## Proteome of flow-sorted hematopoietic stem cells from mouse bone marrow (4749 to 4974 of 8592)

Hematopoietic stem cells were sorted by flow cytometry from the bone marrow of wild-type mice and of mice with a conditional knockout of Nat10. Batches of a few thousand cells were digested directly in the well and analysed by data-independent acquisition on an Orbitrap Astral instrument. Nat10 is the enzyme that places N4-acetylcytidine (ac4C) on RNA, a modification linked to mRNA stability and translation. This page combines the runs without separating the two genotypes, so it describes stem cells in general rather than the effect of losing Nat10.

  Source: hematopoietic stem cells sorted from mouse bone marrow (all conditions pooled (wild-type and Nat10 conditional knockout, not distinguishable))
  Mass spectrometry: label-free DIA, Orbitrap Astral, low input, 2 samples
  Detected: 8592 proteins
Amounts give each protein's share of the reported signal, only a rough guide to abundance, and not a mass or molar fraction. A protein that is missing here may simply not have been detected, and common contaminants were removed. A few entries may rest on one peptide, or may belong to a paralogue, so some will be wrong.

Neuropilin-1 (Nrp1): 22 ppm; Integrin alpha-L (Itgal): 22 ppm; Coiled-coil domain-containing protein 71 (Ccdc71): 22 ppm; Carbonic anhydrase 3 (Ca3): 22 ppm; Bifunctional heparan sulfate N-deacetylase/N-sulfotransferase 2 (Ndst2): 22 ppm; Golgin subfamily A member 4 (Golga4): 22 ppm; Glia-derived nexin (Serpine2): 22 ppm; Exocyst complex component 3-like protein 4 (Exoc3l4): 22 ppm; ATP-binding cassette sub-family C member 5 (Abcc5): 22 ppm; Vitamin K epoxide reductase complex subunit 1-like protein 1 (Vkorc1l1): 22 ppm; GPI ethanolamine phosphate transferase 1 (Pign): 22 ppm; Type 2 phosphatidylinositol 4,5-bisphosphate 4-phosphatase (Pip4p2): 22 ppm; Apoptosis regulator Bcl-2 (Bcl2): 22 ppm; Serine/Arginine-related protein 53 (Rsrc1): 22 ppm; Riboflavin kinase (Rfk): 22 ppm; Tumor necrosis factor alpha-induced protein 8 (Tnfaip8): 22 ppm.
Histone deacetylase complex subunit SAP30L (Sap30l): 22 ppm; Adiponectin (Adipoq): 22 ppm; Lys-63-specific deubiquitinase BRCC36 (Brcc3): 22 ppm; Histone-lysine N-methyltransferase 2D (Kmt2d): 22 ppm; Probable proline--tRNA ligase, mitochondrial (Pars2): 22 ppm; tRNA pseudouridine(38/39) synthase (Pus3): 22 ppm; Pre-B-cell leukemia transcription factor-interacting protein 1 (Pbxip1): 22 ppm; Arylsulfatase A (Arsa): 22 ppm; COMM domain-containing protein 1 (Commd1): 22 ppm; RNA-binding protein 45 (Rbm45): 22 ppm; Protein farnesyltransferase subunit beta (Fntb): 22 ppm; Protein CTLA-2-beta (Ctla2b): 22 ppm; ERO1-like protein beta (Ero1b): 22 ppm; YTH domain-containing family protein 1 (Ythdf1): 22 ppm; Serine/threonine-protein phosphatase 2A regulatory subunit B'' subunit gamma (Ppp2r3c): 22 ppm; Alpha-globin transcription factor CP2 (Tfcp2): 22 ppm.
PIH1 domain-containing protein 1 (Pih1d1): 22 ppm; Glutamyl-tRNA(Gln) amidotransferase subunit B, mitochondrial (Gatb): 22 ppm; ER lumen protein-retaining receptor 3 (Kdelr3): 22 ppm; ATPase family AAA domain-containing protein 5 (Atad5): 22 ppm; Succinate dehydrogenase assembly factor 2, mitochondrial (Sdhaf2): 22 ppm; Ubiquilin-1 (Ubqln1): 22 ppm; Inhibitor of growth protein 5 (Ing5): 22 ppm; TBC1 domain family member 4 (Tbc1d4): 22 ppm; Rac GTPase-activating protein 1 (Racgap1): 22 ppm; Centromere protein L (Cenpl): 22 ppm; Small ribosomal subunit protein uS14 (Rps29): 22 ppm; Folylpolyglutamate synthase, mitochondrial (Fpgs): 22 ppm; Zinc finger protein RFP (Trim27): 22 ppm; Palmitoyltransferase ZDHHC6 (Zdhhc6): 22 ppm; Ras-responsive element-binding protein 1 (Rreb1): 22 ppm; RING finger protein unkempt homolog (Unk): 22 ppm.
E3 ubiquitin-protein ligase makorin-2 (Mkrn2): 22 ppm; Ashwin (Q922M7): 22 ppm; Unconventional myosin-Ie (Myo1e): 22 ppm; PH and SEC7 domain-containing protein 4 (Psd4): 22 ppm; Regulator of MON1-CCZ1 complex (Rmc1): 22 ppm; Vam6/Vps39-like protein (Vps39): 22 ppm; Linker for activation of T-cells family member 1 (Lat): 22 ppm; Glutaminyl-peptide cyclotransferase-like protein (Qpctl): 22 ppm; E3 SUMO-protein ligase PIAS1 (Pias1): 22 ppm; H-2 class II histocompatibility antigen, E-S beta chain (H2-Eb1): 22 ppm; Corrinoid adenosyltransferase MMAB (Mmab): 22 ppm; Protein phosphatase EYA3 (Eya3): 22 ppm; INO80 complex subunit C (Ino80c): 22 ppm; Peptide deformylase, mitochondrial (Pdf): 22 ppm; Pleckstrin homology domain-containing family F member 1 (Plekhf1): 22 ppm; Ran-binding protein 9 (Ranbp9): 22 ppm.
Zinc finger protein 12 (Znf12): 22 ppm; Tonsoku-like protein (Tonsl): 22 ppm; Transmembrane protein 120A (Tmem120a): 22 ppm; BET1-like protein (Bet1l): 22 ppm; Prolyl 4-hydroxylase subunit alpha-2 (P4ha2): 22 ppm; Membrane progesterone receptor epsilon (Paqr9): 22 ppm; DNA-directed RNA polymerases I and III subunit RPAC2 (Polr1d): 22 ppm; Solute carrier organic anion transporter family member 2B1 (Slco2b1): 22 ppm; Obscurin-like protein 1 (Obsl1): 22 ppm; Coiled-coil domain-containing protein 43 (Ccdc43): 22 ppm; Calcium/calmodulin-dependent protein kinase kinase 2 (Camkk2): 22 ppm; Alpha-mannosidase 2x (Man2a2): 22 ppm; GEL complex subunit OPTI (Rab5if): 22 ppm; 2-5A-dependent ribonuclease (Rnasel): 22 ppm; Syntaxin-16 (Stx16): 22 ppm; Ubiquitin-conjugating enzyme E2 variant 3 (Uevld): 22 ppm.
MICOS complex subunit Mic25 (Chchd6): 22 ppm; Conserved oligomeric Golgi complex subunit 1 (Cog1): 22 ppm; Conserved oligomeric Golgi complex subunit 4 (Cog4): 22 ppm; Lipoyl synthase, mitochondrial (Lias): 22 ppm; Zinc finger and BTB domain-containing protein 20 (Zbtb20): 22 ppm; Signal-induced proliferation-associated 1-like protein 1 (Sipa1l1): 22 ppm; Unconventional prefoldin RPB5 interactor (Uri1): 22 ppm; DNA-binding protein RFX2 (Rfx2): 22 ppm; Myeloblastin (Prtn3): 21 ppm; Charged multivesicular body protein 6 (Chmp6): 21 ppm; ABI gene family member 3 (Abi3): 21 ppm; DNA-directed RNA polymerase III subunit RPC5 (Polr3e): 21 ppm; 2'-5'-oligoadenylate synthase 3 (Oas3): 21 ppm; Coiled-coil domain-containing protein 117 (Ccdc117): 21 ppm; Actin filament-associated protein 1-like 2 (Afap1l2): 21 ppm; Phosphatidylserine synthase 1 (Ptdss1): 21 ppm.
Lanosterol synthase (Lss): 21 ppm; Nidogen-2 (Nid2): 21 ppm; WD repeat-containing protein 44 (Wdr44): 21 ppm; Acyl carrier protein, mitochondrial (Ndufab1): 21 ppm; Desmoplakin (Dsp): 21 ppm; Kinesin-like protein KIF20B (Kif20b): 21 ppm; Small ribosomal subunit protein uS9m (Mrps9): 21 ppm; Protein BANP (Banp): 21 ppm; Serine/threonine-protein kinase PLK1 (Plk1): 21 ppm; FERM, ARHGEF and pleckstrin domain-containing protein 1 (Farp1): 21 ppm; Large ribosomal subunit protein mL51 (Mrpl51): 21 ppm; Transcription initiation factor TFIID subunit 7 (Taf7): 21 ppm; Mitofusin-2 (Mfn2): 21 ppm; N-terminal Xaa-Pro-Lys N-methyltransferase 1 (Ntmt1): 21 ppm; Ribonuclease H1 (Rnaseh1): 21 ppm; Alpha-methylacyl-CoA racemase (Amacr): 21 ppm.
Leucine zipper protein 1 (Luzp1): 21 ppm; Tubulin-specific chaperone C (Tbcc): 21 ppm; Plexin-C1 (Plxnc1): 21 ppm; Phosphatidylinositol 4,5-bisphosphate 3-kinase catalytic subunit gamma isoform (Pik3cg): 21 ppm; Sperm-associated antigen 5 (Spag5): 21 ppm; UPF0488 protein C8orf33 homolog (Q3U6N9): 21 ppm; Vacuolar protein sorting-associated protein 33A (Vps33a): 21 ppm; Phosphatidylinositol-3-phosphate phosphatase MTMR1 (Mtmr1): 21 ppm; Kinesin-like protein KIF1C (Kif1c): 21 ppm; Lumican (Lum): 21 ppm; Nucleolar and spindle-associated protein 1 (Nusap1): 21 ppm; Methylmalonic aciduria type A homolog, mitochondrial (Mmaa): 21 ppm; Ubiquitin-conjugating enzyme E2 D1 (Ube2d1): 21 ppm; Epsin-1 (Epn1): 21 ppm; 5'-nucleotidase domain-containing protein 1 (Nt5dc1): 21 ppm; Protein phosphatase 1 regulatory subunit 12B (Ppp1r12b): 21 ppm.
Sterile alpha motif domain-containing protein 9-like (Samd9l): 21 ppm; Hydroxymethylglutaryl-CoA synthase, mitochondrial (Hmgcs2): 21 ppm; Alpha-parvin (Parva): 21 ppm; Inositol polyphosphate 5-phosphatase K (Inpp5k): 21 ppm; Golgi phosphoprotein 3 (Golph3): 21 ppm; Ceramide glucosyltransferase (Ugcg): 21 ppm; SNARE-associated protein Snapin (Snapin): 21 ppm; ARL14 effector protein (Arl14ep): 21 ppm; Breast cancer metastasis-suppressor 1-like protein (Brms1l): 21 ppm; DENN domain-containing protein 2B (Dennd2b): 21 ppm; Microtubule-associated serine/threonine-protein kinase 3 (Mast3): 21 ppm; Trafficking protein particle complex subunit 9 (Trappc9): 21 ppm; Ribulose-phosphate 3-epimerase (Rpe): 21 ppm; Proline-rich protein 12 (Prr12): 21 ppm; Transcription factor 12 (Tcf12): 21 ppm; DDB1- and CUL4-associated factor 11 (Dcaf11): 21 ppm.
Ribosomal RNA-processing protein 7 homolog A (Rrp7a): 21 ppm; B-cell CLL/lymphoma 9-like protein (Bcl9l): 21 ppm; Glycerol-3-phosphate acyltransferase 1, mitochondrial (Gpam): 21 ppm; Transcription initiation factor IIA subunit 1 (Gtf2a1): 21 ppm; Huntingtin-interacting protein 1-related protein (Hip1r): 21 ppm; Forkhead box protein K2 (Foxk2): 21 ppm; Glucose-induced degradation protein 8 homolog (Gid8): 21 ppm; E3 ubiquitin-protein ligase ZNF598 (Znf598): 21 ppm; Large ribosomal subunit protein mL66 (Mrps18a): 21 ppm; Mitochondrial import inner membrane translocase subunit Tim10 B (Timm10b): 21 ppm; Beclin-1 (Becn1): 21 ppm; Proton-coupled zinc antiporter SLC30A2 (Slc30a2): 21 ppm, found in 1 of 2; Proto-oncogene c-Rel (Rel): 21 ppm; Replication protein A 14 kDa subunit (Rpa3): 21 ppm; Small integral membrane protein 12 (Smim12): 21 ppm; E3 ubiquitin-protein ligase TRIM32 (Trim32): 21 ppm.
Large ribosomal subunit protein bL33m (Mrpl33): 21 ppm; Interleukin-1 receptor-like 1 (Il1rl1): 21 ppm, found in 1 of 2; Eukaryotic translation initiation factor 4E-binding protein 2 (Eif4ebp2): 21 ppm; Protein Abitram (Abitram): 21 ppm; rRNA methyltransferase 1, mitochondrial (Mrm1): 21 ppm; Prostaglandin reductase 1 (Ptgr1): 21 ppm; Short transient receptor potential channel 7 (Trpc7): 21 ppm; Centrosomal protein 43 (Cep43): 21 ppm; Dehydrogenase/reductase SDR family member 6 (Bdh2): 21 ppm; Leukocyte surface antigen CD47 (Cd47): 21 ppm; Solute carrier family 35 member F5 (Slc35f5): 21 ppm; Ribonuclease P protein subunit p29 (Pop4): 21 ppm; DnaJ homolog subfamily C member 16 (Dnajc16): 21 ppm; Neural cell adhesion molecule 1 (Ncam1): 21 ppm; Transmembrane protein 94 (Tmem94): 21 ppm; Splicing factor, suppressor of white-apricot homolog (Sfswap): 21 ppm.
Oncoprotein-induced transcript 3 protein (Oit3): 21 ppm, found in 1 of 2; Protein PET117 homolog, mitochondrial (Pet117): 21 ppm; UDP-glucose 4-epimerase (Gale): 21 ppm; Protein PRRC2B (Prrc2b): 21 ppm; ETS-related transcription factor Elf-1 (Elf1): 21 ppm; Enhancer of polycomb homolog 1 (Epc1): 21 ppm; Thiamine-triphosphatase (Thtpa): 21 ppm; Vacuolar protein sorting-associated protein 51 homolog (Vps51): 21 ppm; Mediator of RNA polymerase II transcription subunit 11 (Med11): 21 ppm; Zinc finger protein 691 (Znf691): 21 ppm; E3 ubiquitin-protein ligase RNF114 (Rnf114): 21 ppm; Diacylglycerol O-acyltransferase 1 (Dgat1): 21 ppm; Microtubule-associated protein 1 light chain 3 beta (Map1lc3b): 21 ppm; Transcription factor SOX-13 (Sox13): 21 ppm; Multiple coagulation factor deficiency protein 2 homolog (Mcfd2): 21 ppm; Protein angel homolog 2 (Angel2): 21 ppm.
Ubiquinol-cytochrome c reductase complex assembly factor 6 (Uqcc6): 21 ppm; Lysosomal-associated transmembrane protein 4A (Laptm4a): 21 ppm; Peroxisomal biogenesis factor 19 (Pex19): 21 ppm; SID1 transmembrane family member 2 (Sidt2): 21 ppm; Sodium channel modifier 1 (Scnm1): 21 ppm; Periphilin-1 (Pphln1): 20 ppm; Polycystin-2 (Pkd2): 20 ppm; Intron Large complex component GCFC2 (Gcfc2): 20 ppm; Transmembrane protein 161A (Tmem161a): 20 ppm; B-cell lymphoma/leukemia 10 (Bcl10): 20 ppm; Iron-sulfur cluster transfer protein NUBPL (Nubpl): 20 ppm; Proton-coupled zinc antiporter SLC30A9, mitochondrial (Slc30a9): 20 ppm; Endothelial protein C receptor (Procr): 20 ppm; RNA binding protein fox-1 homolog 3 (Rbfox3/Rbfox2/Rbfox1): 20 ppm; Aftiphilin (Aftph): 20 ppm; Proteasome subunit beta type-8 (Psmb8): 20 ppm.
ADP-ribosylation factor GTPase-activating protein 3 (Arfgap3): 20 ppm; Signal transducer and activator of transcription 4 (Stat4): 20 ppm; Insulin-like growth factor 1 receptor (Igf1r): 20 ppm; Protein SCAI (Scai): 20 ppm; Serine/threonine-protein kinase TAO2 (Taok2): 20 ppm; Transforming acidic coiled-coil-containing protein 3 (Tacc3): 20 ppm; Rab-like protein 6 (Rabl6): 20 ppm; Rho GTPase-activating protein 26 (Arhgap26): 20 ppm; Dynamin-binding protein (Dnmbp): 20 ppm; Vesicle transport protein SFT2C (Sft2d3): 20 ppm; Ral guanine nucleotide dissociation stimulator-like 2 (Rgl2): 20 ppm; Haloacid dehalogenase-like hydrolase domain-containing protein 3 (Hdhd3): 20 ppm; Microtubule cross-linking factor 2 (Mtcl2): 20 ppm; Solute carrier family 25 member 16 (Slc25a16): 20 ppm; NAD-dependent protein deacetylase sirtuin-1 (Sirt1): 20 ppm; Kinetochore-associated protein DSN1 homolog (Dsn1): 20 ppm.
Palmitoyltransferase ZDHHC17 (Zdhhc17): 20 ppm; Outer dense fiber protein 2 (Odf2): 20 ppm.